## DED81 (Asparagine--tRNA ligase, cytoplasmic), Saccharomyces cerevisiae [P38707]

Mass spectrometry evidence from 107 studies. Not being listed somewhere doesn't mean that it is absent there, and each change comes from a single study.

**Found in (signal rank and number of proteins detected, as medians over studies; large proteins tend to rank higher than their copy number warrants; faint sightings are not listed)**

  colonies — no. 220 of 2500 (1 study)
  cultured cells — no. 240 of 2800 (95 studies, middle half 170 to 310)
  meiotic cells — no. 360 of 2600 (1 study)
  yeast bread (Triticum aestivum with Saccharomyces cerevisiae) — no. 910 of 1400 (1 study)

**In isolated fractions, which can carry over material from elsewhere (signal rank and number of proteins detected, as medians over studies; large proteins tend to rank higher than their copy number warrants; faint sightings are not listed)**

  cultured cells, soluble fraction — no. 150 of 2200 (4 studies, 89 to 220)
  cultured cells, cytosol — no. 170 of 2600 (1 study)
  cultured cells, insoluble fraction — no. 300 of 3000 (2 studies, 260 to 330)
  cultured cells, monosome fraction F1 — no. 190 of 1000 (1 study)
  cultured cells, polysome fraction F2 (disomes) — no. 190 of 920 (1 study)
  cultured cells, polysome fraction F3 — no. 190 of 840 (1 study)
  cultured cells, polysome fraction F4 — no. 200 of 810 (1 study)
  cultured cells, heavy polysome fraction F5 — no. 180 of 680 (1 study)
  cultured cells, ribosomes — no. 320 of 1900 (1 study)
  cultured cells, 24,000 g pellet — no. 440 of 3400 (1 study)
  cultured cells, 12,000 g pellet — no. 470 of 3600 (1 study)
  cultured cells, 1,000 g pellet — no. 560 of 3900 (1 study)
  cultured cells, 3,000 g pellet — no. 580 of 3900 (1 study)
  cultured cells, 6,000 g pellet — no. 640 of 4000 (1 study)
  cultured cells, vacuoles — no. 360 of 1200 (1 study)
  cultured cells, nucleus — no. 670 of 3400 (2 studies, 400 to 930)
  cultured cells, chromatin — no. 850 of 4300 (2 studies, 840 to 860)
  cultured cells, 78,000 g pellet — no. 760 of 2800 (1 study)
  cultured cells, mitochondria — no. 940 of 4100 (1 study)

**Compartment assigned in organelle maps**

  cytosol — yeast cells

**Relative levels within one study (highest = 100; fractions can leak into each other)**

  fractions of cultured cells: whole 100, crude membranes 13, carbonate-washed membranes 5, ER membranes, Rtn1 immunoisolation 3
  fractions of cultured cells: cytosol 100, 3,000 g pellet 24, 1,000 g pellet 22, 12,000 g pellet 20, down to 78,000 g pellet 7

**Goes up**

  desiccated and rehydrated soluble fraction vs total lysate — clarified lysate of Saccharomyces cerevisiae BY4742 cells from log-phase culture — 1.6-fold (n=3)

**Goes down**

  tunicamycin (4 h) vs untreated — wild-type Saccharomyces cerevisiae cells grown in SCD medium — 1.7-fold (n=4)
  2 ug/ml tunicamycin (3 h) vs untreated — whole-cell homogenate of Saccharomyces cerevisiae (strain SSY122) cells grown in SCD medium — 1.7-fold (n=3)

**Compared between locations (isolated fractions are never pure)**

  pellet vs supernatant fraction, unstressed — high-speed sedimentation fractions of cross-linked lysate of Saccharomyces cerevisiae cells expressing Myc-tagged Tpk3 — 14-fold lower (n=3)
  Elo3-isolated ER membranes vs whole cell lysate — Saccharomyces cerevisiae cells expressing Elo3 bait grown in SCD complete medium — 2.8-fold lower (n=3)
  Rtn1-isolated ER membranes vs whole cell lysate — Saccharomyces cerevisiae cells expressing Rtn1 bait grown in SCD complete medium — 3.9-fold lower (n=3)

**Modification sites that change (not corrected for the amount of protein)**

  S229 phosphorylation (P38707): rim15 deletion vs wild type, both treated with rapamycin for 1 h — Saccharomyces cerevisiae cells grown in synthetic dextrose complete medium — 2-fold higher (n=3)